== Prrt2 (Proline-rich transmembrane protein 2) in Mus musculus ==

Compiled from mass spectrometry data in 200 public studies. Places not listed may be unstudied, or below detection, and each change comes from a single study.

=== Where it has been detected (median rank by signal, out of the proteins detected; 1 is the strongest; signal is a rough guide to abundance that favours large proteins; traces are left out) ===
• Purkinje cells [no. 260 of 2600 (1 study)]
• thalamus [no. 490 of 5200 (2 studies, 370 to 600)]
• motor cortex [no. 320 of 2100 (1 study)]
• cultured hippocampal neurons [no. 480 of 4400 (1 study)]
• frontal cortex [no. 400 of 2800 (2 studies, 300 to 500)]
• cerebellum [no. 440 of 3000 (11 studies, middle half 230 to 530)]
• cerebral cortex [no. 570 of 4500 (15 studies, middle half 460 to 1000)]
• medial prefrontal cortex [no. 430 of 2400 (1 study)]
• caudate putamen [no. 340 of 1500 (1 study)]
• striatum [no. 630 of 4600 (10 studies, middle half 360 to 720)]
• somatosensory cortex [no. 160 of 250 (1 study)]
• nucleus accumbens [no. 460 of 1900 (3 studies, 420 to 1600)]
• hippocampus [no. 710 of 4000 (46 studies, middle half 480 to 1000)]
• hippocampal CA pyramidal cell layer [no. 700 of 3800 (1 study)]
• cerebrospinal fluid [no. 510 of 1900 (4 studies, 360 to 660)]
• cortex [no. 590 of 2500 (5 studies, 190 to 920)]
• medial forebrain bundle [no. 460 of 1500 (1 study)]
• brain [no. 800 of 4400 (43 studies, middle half 430 to 1400)]
• mixed forebrain culture [no. 750 of 3300 (1 study)]
• ventral mesencephalon [no. 500 of 1500 (1 study)]
• olfactory bulb [no. 810 of 3600 (1 study)]
• corpus callosum [no. 960 of 5100 (2 studies, 260 to 1700)]
• spinal cord [no. 780 of 3400 (4 studies, 590 to 1700)]
• dentate gyrus granule cell layer [no. 900 of 3700 (1 study)]
• hypothalamus [no. 930 of 3900 (9 studies, middle half 510 to 1300)]
• primary neurons [no. 1500 of 9200 (1 study)]
• hippocampal neurons [no. 1400 of 7300 (2 studies)]
• dentate gyrus [no. 1200 of 3800 (2 studies, 280 to 2100)]
• ventral tegmental area [no. 1100 of 3200 (1 study)]
• brainstem [no. 1500 of 5000 (2 studies, 850 to 2100)]
• forebrain [no. 1500 of 4700 (2 studies, 350 to 2700)]
• prefrontal cortex [no. 2000 of 5600 (4 studies, 1100 to 3100)]
• circle of Willis [no. 1700 of 4000 (1 study)]
• cortical neurons [no. 2200 of 6000 (5 studies, 580 to 3100)]
• midbrain [no. 2300 of 5100 (1 study)]
• cortico-hippocampal neurons [no. 2100 of 3800 (1 study)]
• astrocytes [no. 2800 of 6200 (1 study)]
• heart [no. 3200 of 4800 (1 study)]
• brain endothelial cells [no. 4100 of 6400 (2 studies, 3100 to 5000)]
• retina [no. 4500 of 7500 (2 studies, 4200 to 4800)]
• dorsal root ganglion [no. 4600 of 7900 (3 studies, 3600 to 4900)]
• sciatic nerve [no. 4300 of 6700 (2 studies, 4300 to 4400)]

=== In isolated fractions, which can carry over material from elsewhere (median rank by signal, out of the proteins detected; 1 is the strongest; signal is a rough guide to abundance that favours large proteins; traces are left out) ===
• cerebellum, synaptic membranes [no. 62 of 3000 (1 study)]
• hippocampus, synaptic membranes [no. 180 of 2900 (1 study)]
• prefrontal cortex, synaptic membranes [no. 200 of 3100 (1 study)]
• cortical neuron neurites, neurites [no. 270 of 4500 (1 study)]
• inferior colliculus, synaptosome-enriched P2 fraction [no. 350 of 4700 (1 study)]
• striatum, synaptosomes [no. 460 of 7800 (1 study)]
• striatum synaptosomes, synaptosomes [no. 280 of 2500 (1 study)]
• striatum, synaptic membranes [no. 320 of 2700 (2 studies, 280 to 350)]
• brain, extracellular vesicles [no. 290 of 2100 (3 studies, 140 to 500)]
• brain, amyloid plaques [no. 160 of 610 (1 study)]
• hippocampus, P2 membrane fraction [no. 360 of 2900 (1 study)]
• cerebral cortex, synaptosomes [no. 560 of 6400 (2 studies, 440 to 690)]
• striatum, crude synaptosomes [no. 200 of 830 (1 study)]
• brain, membranes [no. 430 of 3700 (4 studies, 260 to 570)]
• hippocampus, synaptosomes [no. 510 of 4900 (4 studies, 470 to 790)]
• brain and spinal cord, myelin [no. 490 of 4400 (1 study)]
• brain, synaptosomes [no. 340 of 1800 (1 study)]
• forebrain, integral membranes [no. 360 of 1900 (1 study)]
• cortical neuron soma, soma [no. 620 of 5800 (1 study)]
• cerebral cortex, cytosol [no. 810 of 8200 (1 study)]
• brain, myelin [no. 330 of 1300 (2 studies, 220 to 440)]
• brain, mitochondria [no. 480 of 2700 (2 studies, 470 to 480)]
• synaptosomes [no. 570 of 3000 (1 study)]
• hippocampus, autophagic vesicles [no. 470 of 1800 (1 study)]
• hippocampus, cytosol [no. 1100 of 7800 (1 study)]
• cerebral cortex, synaptoneurosomes [no. 990 of 5500 (2 studies, 360 to 1600)]
• frontal cortex, synaptosomes [no. 840 of 3000 (1 study)]
• brain, synaptoneurosomes [no. 1100 of 4300 (1 study)]

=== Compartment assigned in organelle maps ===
• plasma membrane [cortical neurons, primary neurons]

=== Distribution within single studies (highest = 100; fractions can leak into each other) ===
• cerebellum 100, telencephalon 85, lung 55, spleen 29, down to liver 18
• brain 100, kidney 4, liver 2
• brain 100, liver 8, kidney 7
• brain 100
• dorsal spinal cord 100, sciatic nerve 6, dorsal root ganglion 6

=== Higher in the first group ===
• 4 weeks vs 1 week of age — brain of C57BL/6J mice — 2.2× (n=9)
• E17 vs E15.5 — polysome fraction from neocortex of CD-1 mice — 2.2× (n=3)

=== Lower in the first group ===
• cyclopiazonic acid (36 h) vs untreated — cranial motor neurons induced from mouse embryonic stem cells — 2.1× (n=2)
• Mfn2 knockout vs control, at 8 weeks — YFP-high sorted Purkinje neurons of mice — 2× (n=3)
• R6/2 vs non-carrier, both with astrocyte-targeted ZFP — striatum of mice — 1.8× (n=3)

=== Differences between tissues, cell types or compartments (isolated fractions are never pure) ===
• brain capillary fraction vs whole brain lysate — Mus musculus — 12× lower (n=4)
• isolated brain endothelial cells vs full brain tissue — Mus musculus — 11× lower (n=4)
• dorsal spinal cord vs dorsal root ganglia — Mus musculus — 17× higher (n=6)
• kidney vs brain — Mus musculus — 24× lower (n=2)
• kidney vs brain — Mus musculus — 14× lower (n=2)
• liver vs brain — Mus musculus — 48× lower (n=2)
• liver vs brain — Mus musculus — 13× lower (n=2)

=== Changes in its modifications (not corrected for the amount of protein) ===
• S100 phosphorylation (E9PUL5): high KCl (56 mM, 5 min) vs low KCl (5.6 mM, 5 min) — cultured hippocampal neurons from mouse embryos (DIV21) — 1.4× lower (n=4)